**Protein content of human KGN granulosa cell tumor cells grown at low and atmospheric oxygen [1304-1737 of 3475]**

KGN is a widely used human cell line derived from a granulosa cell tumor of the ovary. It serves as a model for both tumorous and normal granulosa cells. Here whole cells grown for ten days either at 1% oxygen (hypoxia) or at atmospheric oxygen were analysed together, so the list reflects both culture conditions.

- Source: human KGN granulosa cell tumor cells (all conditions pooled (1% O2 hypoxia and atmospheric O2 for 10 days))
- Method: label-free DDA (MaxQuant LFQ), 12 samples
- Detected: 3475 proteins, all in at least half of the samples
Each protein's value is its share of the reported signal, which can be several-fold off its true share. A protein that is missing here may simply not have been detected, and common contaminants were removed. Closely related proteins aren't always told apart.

SFXN1 (Sideroflexin-1): 120 ppm; MAT2B (Methionine adenosyltransferase 2 subunit beta): 120 ppm; ARHGAP17 (Rho GTPase-activating protein 17): 120 ppm; CARS1 (Cysteine--tRNA ligase, cytoplasmic): 120 ppm; RECQL (ATP-dependent DNA helicase Q1): 120 ppm; ARPP19 (cAMP-regulated phosphoprotein 19): 120 ppm; NOP56 (Nucleolar protein 56): 120 ppm; SF3A3 (Splicing factor 3A subunit 3): 120 ppm; MIEN1 (Migration and invasion enhancer 1): 120 ppm, seen in 10 of 12; ATP6V1A (V-type proton ATPase catalytic subunit A): 120 ppm; PPP1R18 (Phostensin): 120 ppm; ERLIN1 (Erlin-1): 120 ppm.
DNAJB1 (DnaJ homolog subfamily B member 1): 120 ppm; PDXK (Pyridoxal kinase): 120 ppm; BAG3 (BAG family molecular chaperone regulator 3): 120 ppm; USP7 (Ubiquitin carboxyl-terminal hydrolase 7): 120 ppm; GNAS (Guanine nucleotide-binding protein G(s) subunit alpha isoforms short): 110 ppm; HDGFL2 (Hepatoma-derived growth factor-related protein 2): 110 ppm; RBM14 (RNA-binding protein 14): 110 ppm; SH3BP4 (SH3 domain-binding protein 4): 110 ppm; RNF213 (E3 ubiquitin-protein ligase RNF213): 110 ppm; MAPRE2 (Microtubule-associated protein RP/EB family member 2): 110 ppm; VPS29 (Vacuolar protein sorting-associated protein 29): 110 ppm; YTHDF3 (YTH domain-containing family protein 3): 110 ppm.
SNX1 (Sorting nexin-1): 110 ppm; ACTL6A (Actin-like protein 6A): 110 ppm; PXN (Paxillin): 110 ppm; DHX36 (ATP-dependent DNA/RNA helicase DHX36): 110 ppm; VPS28 (Vacuolar protein sorting-associated protein 28 homolog): 110 ppm; APEH (Acylamino-acid-releasing enzyme): 110 ppm; PPP3R1 (Calcineurin subunit B type 1): 110 ppm, seen in 10 of 12; SLC25A11 (Mitochondrial 2-oxoglutarate/malate carrier protein): 110 ppm; GCLM (Glutamate--cysteine ligase regulatory subunit): 110 ppm; NCAPG (Condensin complex subunit 3): 110 ppm; GFM1 (Elongation factor G, mitochondrial): 110 ppm; PRCP (Lysosomal Pro-X carboxypeptidase): 110 ppm.
CHD4 (Chromodomain-helicase-DNA-binding protein 4): 110 ppm; CAD (Multifunctional protein CAD): 110 ppm; CSNK2A2 (Casein kinase II subunit alpha'): 110 ppm; PRKAR2A (cAMP-dependent protein kinase type II-alpha regulatory subunit): 110 ppm; HK2 (Hexokinase-2): 110 ppm; GOPC (Golgi-associated PDZ and coiled-coil motif-containing protein): 110 ppm; SLC25A6 (ADP/ATP translocase 3): 110 ppm; SDF4 (45 kDa calcium-binding protein): 110 ppm; MCM2 (DNA replication licensing factor MCM2): 110 ppm; UPF1 (Regulator of nonsense transcripts 1): 110 ppm; TMED2 (Transmembrane emp24 domain-containing protein 2): 110 ppm; CEMIP (Cell migration-inducing and hyaluronan-binding protein): 110 ppm.
HS1BP3 (HCLS1-binding protein 3): 110 ppm; ACAA2 (3-ketoacyl-CoA thiolase, mitochondrial): 110 ppm; RO60 (RNA-binding protein RO60): 110 ppm; C11orf68 (UPF0696 protein C11orf68): 110 ppm; SEC62 (Translocation protein SEC62): 110 ppm, seen in 9 of 12; ESYT2 (Extended synaptotagmin-2): 110 ppm; NCAPH (Condensin complex subunit 2): 110 ppm; PFKM (ATP-dependent 6-phosphofructokinase, muscle type): 110 ppm; TRAP1 (Heat shock protein 75 kDa, mitochondrial): 110 ppm; LSM6 (U6 snRNA-associated Sm-like protein LSm6): 110 ppm; RAB21 (Ras-related protein Rab-21): 110 ppm; CBR3 (Carbonyl reductase [NADPH] 3): 110 ppm.
PGM3 (Phosphoacetylglucosamine mutase): 110 ppm; LSM1 (U6 snRNA-associated Sm-like protein LSm1): 110 ppm; MYO1E (Unconventional myosin-Ie): 110 ppm; P3H2 (Prolyl 3-hydroxylase 2): 110 ppm, seen in 10 of 12; EIF2AK2 (Interferon-induced, double-stranded RNA-activated protein kinase): 110 ppm; MCRIP1 (Mapk-regulated corepressor-interacting protein 1): 110 ppm; PPP1CC (Serine/threonine-protein phosphatase PP1-gamma catalytic subunit): 110 ppm, seen in 11 of 12; PLEKHO2 (Pleckstrin homology domain-containing family O member 2): 110 ppm; BMS1 (Ribosome biogenesis protein BMS1 homolog): 110 ppm, seen in 10 of 12; DYNC1LI1 (Cytoplasmic dynein 1 light intermediate chain 1): 110 ppm; PRMT5 (Protein arginine N-methyltransferase 5): 110 ppm; EIF3J (Eukaryotic translation initiation factor 3 subunit J): 110 ppm.
CAT (Catalase): 110 ppm; NAXE (NAD(P)H-hydrate epimerase): 110 ppm; CRYBG1 (Beta/gamma crystallin domain-containing protein 1): 110 ppm; GLB1 (Beta-galactosidase): 110 ppm; OPTN (Optineurin): 110 ppm; UFC1 (Ubiquitin-fold modifier-conjugating enzyme 1): 110 ppm; PACSIN2 (Protein kinase C and casein kinase substrate in neurons protein 2): 110 ppm; BAX (Apoptosis regulator BAX): 110 ppm; CLIP1 (CAP-Gly domain-containing linker protein 1): 110 ppm; URM1 (Ubiquitin-related modifier 1): 110 ppm; CTBP1 (C-terminal-binding protein 1): 110 ppm; SLK (STE20-like serine/threonine-protein kinase): 110 ppm.
CHORDC1 (Cysteine and histidine-rich domain-containing protein 1): 110 ppm; GET3 (ATPase GET3): 110 ppm; MOGS (Mannosyl-oligosaccharide glucosidase): 110 ppm; TUBG1/TUBG2 (Tubulin gamma-1 chain): 110 ppm; SRP72 (Signal recognition particle subunit SRP72): 110 ppm; NRBP1 (Nuclear receptor-binding protein): 110 ppm; STT3B (Dolichyl-diphosphooligosaccharide--protein glycosyltransferase subunit STT3B): 110 ppm; LOX (Protein-lysine 6-oxidase): 110 ppm; AGFG1 (Arf-GAP domain and FG repeat-containing protein 1): 110 ppm; COMMD9 (COMM domain-containing protein 9): 110 ppm; NUDT2 (Bis(5'-nucleosyl)-tetraphosphatase [asymmetrical]): 110 ppm; HSD17B12 (Very-long-chain 3-oxoacyl-CoA reductase): 110 ppm.
CTSC (Dipeptidyl peptidase 1): 110 ppm; CYRIB (CYFIP-related Rac1 interactor B): 110 ppm; PITPNB (Phosphatidylinositol transfer protein beta isoform): 110 ppm; NDUFS4 (NADH dehydrogenase [ubiquinone] iron-sulfur protein 4, mitochondrial): 110 ppm; LETM1 (Mitochondrial proton/calcium exchanger protein): 110 ppm; ARF6 (ADP-ribosylation factor 6): 110 ppm; ABCD3 (ATP-binding cassette sub-family D member 3): 110 ppm; PSMD9 (26S proteasome non-ATPase regulatory subunit 9): 110 ppm; IARS2 (Isoleucine--tRNA ligase, mitochondrial): 110 ppm; FUBP3 (Far upstream element-binding protein 3): 110 ppm; ADD3 (Gamma-adducin): 110 ppm; ACBD3 (Golgi resident protein GCP60): 110 ppm.
BRIX1 (Ribosome biogenesis protein BRX1 homolog): 110 ppm; PSMD5 (26S proteasome non-ATPase regulatory subunit 5): 110 ppm; TOP1 (DNA topoisomerase 1): 110 ppm; DDX20 (Probable ATP-dependent RNA helicase DDX20): 110 ppm; TOM1L2 (TOM1-like protein 2): 100 ppm, seen in 11 of 12; SGTA (Small glutamine-rich tetratricopeptide repeat-containing protein alpha): 100 ppm; CMBL (Carboxymethylenebutenolidase homolog): 100 ppm; PFDN1 (Prefoldin subunit 1): 100 ppm; TXLNA (Alpha-taxilin): 100 ppm; TIMM13 (Mitochondrial import inner membrane translocase subunit Tim13): 100 ppm; OSTF1 (Osteoclast-stimulating factor 1): 100 ppm; MBNL1 (Muscleblind-like protein 1): 100 ppm.
PEPD (Xaa-Pro dipeptidase): 100 ppm; PSMF1 (Proteasome inhibitor PI31 subunit): 100 ppm; ATP5MK (ATP synthase F(0) complex subunit k, mitochondrial): 100 ppm, seen in 8 of 12; CD99 (CD99 antigen): 100 ppm; BCAS2 (Pre-mRNA-splicing factor SPF27): 100 ppm; UMPS (Uridine 5'-monophosphate synthase): 100 ppm; GPR108 (Protein GPR108): 100 ppm, seen in 8 of 12; RAB32 (Ras-related protein Rab-32): 100 ppm; CORO1B (Coronin-1B): 100 ppm; RAB35 (Ras-related protein Rab-35): 100 ppm; SNX6 (Sorting nexin-6): 100 ppm; UNC13D (Protein unc-13 homolog D): 100 ppm.
CSTF2 (Cleavage stimulation factor subunit 2): 100 ppm; MTHFD1L (Monofunctional C1-tetrahydrofolate synthase, mitochondrial): 100 ppm; GAR1 (H/ACA ribonucleoprotein complex subunit 1): 100 ppm; ADAR (Double-stranded RNA-specific adenosine deaminase): 100 ppm; BID (BH3-interacting domain death agonist): 100 ppm; STK24 (Serine/threonine-protein kinase 24): 100 ppm; GPX4 (Phospholipid hydroperoxide glutathione peroxidase GPX4): 100 ppm; NAA15 (N-alpha-acetyltransferase 15, NatA auxiliary subunit): 100 ppm; DGKA (Diacylglycerol kinase alpha): 100 ppm; RANBP2 (E3 SUMO-protein ligase RanBP2): 100 ppm; MTREX (Exosome RNA helicase MTR4): 100 ppm; SRPRA (Signal recognition particle receptor subunit alpha): 100 ppm.
CMSS1 (Protein CMSS1): 100 ppm, seen in 6 of 12; NAT10 (RNA cytidine acetyltransferase): 100 ppm; LBH (Protein LBH): 100 ppm; NDRG1 (Protein NDRG1): 100 ppm, seen in 11 of 12; NHERF1 (Na(+)/H(+) exchange regulatory cofactor NHE-RF1): 100 ppm, seen in 10 of 12; CLIC3 (Chloride intracellular channel protein 3): 100 ppm; TLN2 (Talin-2): 100 ppm; MCM7 (DNA replication licensing factor MCM7): 100 ppm; ATP6V0D1 (V-type proton ATPase subunit d 1): 100 ppm, seen in 11 of 12; SCAMP4 (Secretory carrier-associated membrane protein 4): 100 ppm, seen in 11 of 12; NUP58 (Nucleoporin p58/p45): 100 ppm; NDUFS2 (NADH dehydrogenase [ubiquinone] iron-sulfur protein 2, mitochondrial): 100 ppm.
MTMR6 (Phosphatidylinositol-3,5-bisphosphate 3-phosphatase MTMR6): 100 ppm, seen in 11 of 12; SDHB (Succinate dehydrogenase [ubiquinone] iron-sulfur subunit, mitochondrial): 100 ppm; COL5A2 (Collagen alpha-2(V) chain): 100 ppm, seen in 10 of 12; PSMB10 (Proteasome subunit beta type-10): 100 ppm; SNAP23 (Synaptosomal-associated protein 23): 100 ppm; COMMD2 (COMM domain-containing protein 2): 100 ppm; DYNLT1 (Dynein light chain Tctex-type 1): 100 ppm; DNAJC5 (DnaJ homolog subfamily C member 5): 100 ppm; MAGED2 (Melanoma-associated antigen D2): 100 ppm; BZW2 (eIF5-mimic protein 1): 100 ppm; SNX2 (Sorting nexin-2): 100 ppm; STX12 (Syntaxin-12): 100 ppm.
LOXL2 (Lysyl oxidase homolog 2): 100 ppm; SCAMP3 (Secretory carrier-associated membrane protein 3): 100 ppm; PTRHD1 (Putative peptidyl-tRNA hydrolase PTRHD1): 99 ppm; ERAP2 (Endoplasmic reticulum aminopeptidase 2): 99 ppm; SPR (Sepiapterin reductase): 99 ppm; CUL1 (Cullin-1): 99 ppm; LRP1 (Prolow-density lipoprotein receptor-related protein 1): 99 ppm; MME (Neprilysin): 99 ppm; PTMS (Parathymosin): 99 ppm, seen in 9 of 12; CYC1 (Cytochrome c1, heme protein, mitochondrial): 99 ppm; SYNE1 (Nesprin-1): 99 ppm; RALB (Ras-related protein Ral-B): 99 ppm.
PSMB7 (Proteasome subunit beta type-7): 98 ppm; PUF60 (Poly(U)-binding-splicing factor PUF60): 98 ppm; WDR77 (Methylosome protein WDR77): 98 ppm; FAM120A (Constitutive coactivator of PPAR-gamma-like protein 1): 98 ppm; NCKAP1 (Nck-associated protein 1): 98 ppm; IFI16 (Gamma-interferon-inducible protein 16): 98 ppm; KANK2 (KN motif and ankyrin repeat domain-containing protein 2): 98 ppm; LSM2 (U6 snRNA-associated Sm-like protein LSm2): 98 ppm; IPO8 (Importin-8): 98 ppm; RCC2 (Protein RCC2): 98 ppm; PCK2 (Phosphoenolpyruvate carboxykinase [GTP], mitochondrial): 98 ppm; NAPA (Alpha-soluble NSF attachment protein): 97 ppm.
IVD (Isovaleryl-CoA dehydrogenase, mitochondrial): 97 ppm; SUCLG2 (Succinate--CoA ligase [GDP-forming] subunit beta, mitochondrial): 97 ppm; TIMM50 (Mitochondrial import inner membrane translocase subunit TIM50): 97 ppm; NUP133 (Nuclear pore complex protein Nup133): 97 ppm; DCXR (L-xylulose reductase): 97 ppm; TOP2B (DNA topoisomerase 2-beta): 97 ppm; SRRT (Serrate RNA effector molecule homolog): 97 ppm; KPNA6/KPNA5 (Importin subunit alpha-7): 97 ppm; MYCBP (c-Myc-binding protein): 97 ppm; ABI1 (Abl interactor 1): 96 ppm; ENOPH1 (Enolase-phosphatase E1): 96 ppm; PPP2R5D (Serine/threonine-protein phosphatase 2A 56 kDa regulatory subunit delta isoform): 96 ppm.
PSPH (Phosphoserine phosphatase): 96 ppm, seen in 11 of 12; TPP2 (Tripeptidyl-peptidase 2): 96 ppm; FAF2 (FAS-associated factor 2): 96 ppm; CIAPIN1 (Anamorsin): 96 ppm; SNRPA1 (U2 small nuclear ribonucleoprotein A'): 96 ppm; SCFD1 (Sec1 family domain-containing protein 1): 96 ppm; CLTB (Clathrin light chain B): 96 ppm; PLCB3 (1-phosphatidylinositol 4,5-bisphosphate phosphodiesterase beta-3): 96 ppm; NDUFB10 (NADH dehydrogenase [ubiquinone] 1 beta subcomplex subunit 10): 95 ppm; ZC3H15 (Zinc finger CCCH domain-containing protein 15): 95 ppm; NUDCD1 (NudC domain-containing protein 1): 95 ppm; RPS6KA3 (Ribosomal protein S6 kinase alpha-3): 95 ppm.
STEAP3 (Metalloreductase STEAP3): 95 ppm; NUP205 (Nuclear pore complex protein Nup205): 95 ppm; NDUFS5 (NADH dehydrogenase [ubiquinone] iron-sulfur protein 5): 95 ppm; RAC2 (Ras-related C3 botulinum toxin substrate 2): 95 ppm, seen in 7 of 12; PLBD2 (Putative phospholipase B-like 2): 95 ppm; PUM3 (Pumilio homolog 3): 94 ppm; RRAS2 (Ras-related protein R-Ras2): 94 ppm; DPM1 (Dolichol-phosphate mannosyltransferase subunit 1): 94 ppm; ERLEC1 (Endoplasmic reticulum lectin 1): 94 ppm, seen in 10 of 12; MMS19 (MMS19 nucleotide excision repair protein homolog): 94 ppm; CLINT1 (Clathrin interactor 1): 94 ppm; PEF1 (Peflin): 94 ppm.
RNPS1 (RNA-binding protein with serine-rich domain 1): 94 ppm; UBR4 (E3 ubiquitin-protein ligase UBR4): 94 ppm; HIBADH (3-hydroxyisobutyrate dehydrogenase, mitochondrial): 94 ppm; ASNS (Asparagine synthetase [glutamine-hydrolyzing]): 93 ppm, seen in 9 of 12; YKT6 (Synaptobrevin homolog YKT6): 93 ppm; HAT1 (Histone acetyltransferase type B catalytic subunit): 93 ppm; ABCF2 (ATP-binding cassette sub-family F member 2): 93 ppm; ABLIM3 (Actin-binding LIM protein 3): 93 ppm; TOMM70 (Mitochondrial import receptor subunit TOM70): 93 ppm; EHD4 (EH domain-containing protein 4): 93 ppm; UHRF1 (E3 ubiquitin-protein ligase UHRF1): 93 ppm; TBRG4 (FAST kinase domain-containing protein 4): 93 ppm.
MEAK7 (MTOR-associated protein MEAK7): 93 ppm; DERA (Deoxyribose-phosphate aldolase): 93 ppm; FAH (Fumarylacetoacetase): 92 ppm; PPP1R8 (Nuclear inhibitor of protein phosphatase 1): 92 ppm; RAB8A (Ras-related protein Rab-8A): 92 ppm; TWF1 (Twinfilin-1): 92 ppm; TPD52L1 (Tumor protein D53): 92 ppm, seen in 6 of 12; RSL1D1 (Ribosomal L1 domain-containing protein 1): 92 ppm; GALK1 (Galactokinase): 92 ppm; LANCL1 (Glutathione S-transferase LANCL1): 92 ppm; NIPSNAP1 (Protein NipSnap homolog 1): 92 ppm, seen in 11 of 12; PLXNA1 (Plexin-A1): 92 ppm, seen in 9 of 12.
TCEA1 (Transcription elongation factor A protein 1): 92 ppm; ATG3 (Ubiquitin-like-conjugating enzyme ATG3): 92 ppm; ITGA6 (Integrin alpha-6): 92 ppm; CDC42EP3 (Cdc42 effector protein 3): 92 ppm; LUC7L3 (Luc7-like protein 3): 92 ppm; PBDC1 (Protein PBDC1): 92 ppm; DNAJB4 (DnaJ homolog subfamily B member 4): 92 ppm; FHOD1 (FH1/FH2 domain-containing protein 1): 91 ppm; CUL4B (Cullin-4B): 91 ppm; DDX19A/DDX19B (ATP-dependent RNA helicase DDX19A): 91 ppm; LARP1 (La-related protein 1): 91 ppm; MAP4K4 (Mitogen-activated protein kinase kinase kinase kinase 4): 91 ppm.
SRP68 (Signal recognition particle subunit SRP68): 91 ppm; NDUFV1 (NADH dehydrogenase [ubiquinone] flavoprotein 1, mitochondrial): 91 ppm; PABPN1 (Polyadenylate-binding protein 2): 91 ppm, seen in 11 of 12; STAT2 (Signal transducer and activator of transcription 2): 91 ppm; HACD3 (Very-long-chain (3R)-3-hydroxyacyl-CoA dehydratase 3): 90 ppm; MYLK (Myosin light chain kinase, smooth muscle): 90 ppm; SLC38A2 (Sodium-coupled neutral amino acid symporter 2): 90 ppm, seen in 8 of 12; CYP51A1 (Lanosterol 14-alpha demethylase): 90 ppm; PDLIM2 (PDZ and LIM domain protein 2): 90 ppm; YBX3 (Y-box-binding protein 3): 90 ppm; UBE2L6 (Ubiquitin/ISG15-conjugating enzyme E2 L6): 90 ppm; DIAPH1 (Protein diaphanous homolog 1): 90 ppm.
ATXN2L (Ataxin-2-like protein): 90 ppm; HMGB3 (High mobility group protein B3): 90 ppm; DUSP3 (Dual specificity protein phosphatase 3): 90 ppm; MYBBP1A (Myb-binding protein 1A): 90 ppm; CISD1 (CDGSH iron-sulfur domain-containing protein 1): 90 ppm; PIN1 (Peptidyl-prolyl cis-trans isomerase NIMA-interacting 1): 90 ppm; MYG1 (MYG1 exonuclease): 89 ppm; GSTM1 (Glutathione S-transferase Mu 1): 89 ppm, seen in 9 of 12; CAMK2D (Calcium/calmodulin-dependent protein kinase type II subunit delta): 89 ppm; U2SURP (U2 snRNP-associated SURP motif-containing protein): 89 ppm; HIBCH (3-hydroxyisobutyryl-CoA hydrolase, mitochondrial): 89 ppm; CRYZ (Quinone oxidoreductase): 89 ppm.
LBR (Delta(14)-sterol reductase LBR): 89 ppm; IAH1 (Isoamyl acetate-hydrolyzing esterase 1 homolog): 89 ppm; PMVK (Phosphomevalonate kinase): 89 ppm; OCIAD1 (OCIA domain-containing protein 1): 89 ppm; ITGA2 (Integrin alpha-2): 89 ppm; C12orf57 (Protein C10): 89 ppm; UACA (Uveal autoantigen with coiled-coil domains and ankyrin repeats): 89 ppm; VTA1 (Vacuolar protein sorting-associated protein VTA1 homolog): 88 ppm; RAB9A (Ras-related protein Rab-9A): 88 ppm; ENSA (Alpha-endosulfine): 88 ppm; SLC16A1 (Monocarboxylate transporter 1): 88 ppm; CCDC124 (Coiled-coil domain-containing protein 124): 88 ppm.
TYMS (Thymidylate synthase): 88 ppm; ITPR2 (Inositol 1,4,5-trisphosphate-gated calcium channel ITPR2): 88 ppm, seen in 8 of 12; PSMB9 (Proteasome subunit beta type-9): 88 ppm; CRYAB (Alpha-crystallin B chain): 88 ppm, seen in 6 of 12; DDX42 (ATP-dependent RNA helicase DDX42): 88 ppm; OPA1 (Dynamin-like GTPase OPA1, mitochondrial): 88 ppm; CD81 (CD81 antigen): 87 ppm; NDUFV2 (NADH dehydrogenase [ubiquinone] flavoprotein 2, mitochondrial): 87 ppm; ARMT1 (Damage-control phosphatase ARMT1): 87 ppm; NCAM1 (Neural cell adhesion molecule 1): 87 ppm; SNRPF (Small nuclear ribonucleoprotein F): 87 ppm, seen in 11 of 12; PPIE (Peptidyl-prolyl cis-trans isomerase E): 87 ppm.
NSDHL (Sterol-4-alpha-carboxylate 3-dehydrogenase, decarboxylating): 87 ppm; RGS10 (Regulator of G-protein signaling 10): 87 ppm; GPS1 (COP9 signalosome complex subunit 1): 87 ppm; FN3KRP (Ketosamine-3-kinase): 86 ppm; ALDH1A3 (Retinaldehyde dehydrogenase 3): 86 ppm; WDFY1 (WD repeat and FYVE domain-containing protein 1): 86 ppm; TRAPPC3 (Trafficking protein particle complex subunit 3): 86 ppm; MRPS22 (Small ribosomal subunit protein mS22): 86 ppm; AXL (Tyrosine-protein kinase receptor UFO): 86 ppm; MYO1B (Unconventional myosin-Ib): 86 ppm; ALDH3A2 (Aldehyde dehydrogenase family 3 member A2): 86 ppm; DOCK7 (Dedicator of cytokinesis protein 7): 86 ppm.
NLN (Neurolysin, mitochondrial): 86 ppm; TOP2A (DNA topoisomerase 2-alpha): 85 ppm; GBA1 (Lysosomal acid glucosylceramidase): 85 ppm; POLA2 (DNA polymerase alpha subunit B): 85 ppm, seen in 10 of 12; PRPF40A (Pre-mRNA-processing factor 40 homolog A): 85 ppm; ATP6V1F (V-type proton ATPase subunit F): 85 ppm; RFC4 (Replication factor C subunit 4): 85 ppm; CTSL (Procathepsin L): 85 ppm; SCRIB (Protein scribble homolog): 85 ppm; NDUFS3 (NADH dehydrogenase [ubiquinone] iron-sulfur protein 3, mitochondrial): 85 ppm; ATAD3A (ATPase family AAA domain-containing protein 3A): 85 ppm; PDS5B (Sister chromatid cohesion protein PDS5 homolog B): 85 ppm.
SRSF5 (Serine/arginine-rich splicing factor 5): 85 ppm; TP53I3 (Quinone oxidoreductase PIG3): 85 ppm; SKIC8 (Superkiller complex protein 8): 85 ppm; RPA2 (Replication protein A 32 kDa subunit): 85 ppm; TSFM (Elongation factor Ts, mitochondrial): 84 ppm; CEP170 (Centrosomal protein of 170 kDa): 84 ppm; CPOX (Oxygen-dependent coproporphyrinogen-III oxidase, mitochondrial): 84 ppm; IGF2R (Cation-independent mannose-6-phosphate receptor): 84 ppm; PTGES2 (Prostaglandin E synthase 2): 84 ppm; GRB2 (Growth factor receptor-bound protein 2): 84 ppm; SUCLA2 (Succinate--CoA ligase [ADP-forming] subunit beta, mitochondrial): 84 ppm; DIABLO (Diablo IAP-binding mitochondrial protein): 84 ppm.
SF3A2 (Splicing factor 3A subunit 2): 84 ppm; DHX30 (ATP-dependent RNA helicase DHX30): 84 ppm; NT5DC1 (5'-nucleotidase domain-containing protein 1): 84 ppm; NAE1 (NEDD8-activating enzyme E1 regulatory subunit): 84 ppm; CCDC47 (PAT complex subunit CCDC47): 84 ppm; MPRIP (Myosin phosphatase Rho-interacting protein): 84 ppm; COPS6 (COP9 signalosome complex subunit 6): 84 ppm; LNPK (Endoplasmic reticulum junction formation protein lunapark): 84 ppm; RBM4/RBM4B (RNA-binding protein 4): 84 ppm; DAP3 (Small ribosomal subunit protein mS29): 84 ppm; ASAP1 (Arf-GAP with SH3 domain, ANK repeat and PH domain-containing protein 1): 84 ppm; FAM50A (Protein FAM50A): 84 ppm.
IGF2BP2 (Insulin-like growth factor 2 mRNA-binding protein 2): 84 ppm; WDR75 (WD repeat-containing protein 75): 84 ppm; DYNLT3 (Dynein light chain Tctex-type 3): 83 ppm; PKP2 (Plakophilin-2): 83 ppm; NDUFAB1 (Acyl carrier protein, mitochondrial): 83 ppm, seen in 11 of 12; ANKLE2 (Ankyrin repeat and LEM domain-containing protein 2): 83 ppm; SYNJ2BP (Synaptojanin-2-binding protein): 83 ppm; FNTA (Protein farnesyltransferase/geranylgeranyltransferase type-1 subunit alpha): 83 ppm; COPS3 (COP9 signalosome complex subunit 3): 83 ppm; RPRD1B (Regulation of nuclear pre-mRNA domain-containing protein 1B): 83 ppm; DEGS1 (Sphingolipid delta(4)-desaturase DES1): 83 ppm; MMP14 (Matrix metalloproteinase-14): 83 ppm.
ADK (Adenosine kinase): 82 ppm; NOMO3/NOMO2/NOMO1 (BOS complex subunit NOMO3): 82 ppm; TACO1 (Translational activator of cytochrome c oxidase 1): 82 ppm, seen in 10 of 12; GALNT1 (Polypeptide N-acetylgalactosaminyltransferase 1): 82 ppm; NUDT1 (Oxidized purine nucleoside triphosphate hydrolase): 82 ppm; SRRM1 (Serine/arginine repetitive matrix protein 1): 82 ppm; STUB1 (E3 ubiquitin-protein ligase CHIP): 82 ppm; TBC1D23 (TBC1 domain family member 23): 82 ppm; NCSTN (Nicastrin): 82 ppm; NPM3 (Nucleoplasmin-3): 82 ppm, seen in 11 of 12; TNPO2 (Transportin-2): 82 ppm; ABR (Active breakpoint cluster region-related protein): 82 ppm.
UBTF (Nucleolar transcription factor 1): 82 ppm; SORBS3 (Vinexin): 82 ppm; HERC4 (Probable E3 ubiquitin-protein ligase HERC4): 81 ppm; GRWD1 (Glutamate-rich WD repeat-containing protein 1): 81 ppm; AIFM1 (Apoptosis-inducing factor 1, mitochondrial): 81 ppm; PUM1 (Pumilio homolog 1): 81 ppm; NSUN2 (RNA cytosine C(5)-methyltransferase NSUN2): 81 ppm; HGS (Hepatocyte growth factor-regulated tyrosine kinase substrate): 81 ppm; TSG101 (Tumor susceptibility gene 101 protein): 81 ppm; MOV10 (Helicase MOV-10): 81 ppm, seen in 9 of 12; POLDIP2 (Polymerase delta-interacting protein 2): 81 ppm; CAPN5 (Calpain-5): 81 ppm.
FADS3 (Fatty acid desaturase 3): 81 ppm; EPS8 (Epidermal growth factor receptor kinase substrate 8): 81 ppm; ZC3HAV1 (Zinc finger CCCH-type antiviral protein 1): 81 ppm; THOP1 (Thimet oligopeptidase): 81 ppm; LYPLA1 (Acyl-protein thioesterase 1): 81 ppm; RAB11FIP1 (Rab11 family-interacting protein 1): 81 ppm; BPNT2 (Golgi-resident adenosine 3',5'-bisphosphate 3'-phosphatase): 81 ppm; FAM177A1 (Protein FAM177A1): 81 ppm, seen in 9 of 12; AP1G1 (AP-1 complex subunit gamma-1): 81 ppm; FILIP1L (Filamin A-interacting protein 1-like): 81 ppm; ARHGEF1 (Rho guanine nucleotide exchange factor 1): 81 ppm; APOL2 (Apolipoprotein L2): 80 ppm.
PPIL3 (Peptidyl-prolyl cis-trans isomerase-like 3): 80 ppm; BOLA2 (BolA-like protein 2): 80 ppm; SART1 (U4/U6.U5 tri-snRNP-associated protein 1): 80 ppm; MAP2K2 (Dual specificity mitogen-activated protein kinase kinase 2): 80 ppm; COPS5 (COP9 signalosome complex subunit 5): 80 ppm; GMPPB (Mannose-1-phosphate guanylyltransferase catalytic subunit beta): 80 ppm; RRP12 (RRP12-like protein): 80 ppm; RBM10 (RNA-binding protein 10): 80 ppm; NEFL (Neurofilament light polypeptide): 80 ppm; MRPL4 (Large ribosomal subunit protein uL4m): 80 ppm, seen in 10 of 12; TNS1 (Tensin-1): 79 ppm; MAVS (Mitochondrial antiviral-signaling protein): 79 ppm.
GLIPR2 (Golgi-associated plant pathogenesis-related protein 1): 79 ppm, seen in 11 of 12; MRC2 (C-type mannose receptor 2): 79 ppm; HMGN1 (Non-histone chromosomal protein HMG-14): 79 ppm; NDUFA8 (NADH dehydrogenase [ubiquinone] 1 alpha subcomplex subunit 8): 79 ppm; AIMP2 (Aminoacyl tRNA synthase complex-interacting multifunctional protein 2): 79 ppm; GEMIN5 (Gem-associated protein 5): 79 ppm; ERC1 (ELKS/Rab6-interacting/CAST family member 1): 79 ppm; PAIP1 (Polyadenylate-binding protein-interacting protein 1): 79 ppm; SF1 (Splicing factor 1): 79 ppm; PFAS (Phosphoribosylformylglycinamidine synthase): 79 ppm; NFU1 (NFU1 iron-sulfur cluster scaffold homolog, mitochondrial): 79 ppm; PDHA1 (Pyruvate dehydrogenase E1 component subunit alpha, somatic form, mitochondrial): 79 ppm.
SWAP70 (Switch-associated protein 70): 79 ppm; RAD50 (DNA repair protein RAD50): 79 ppm.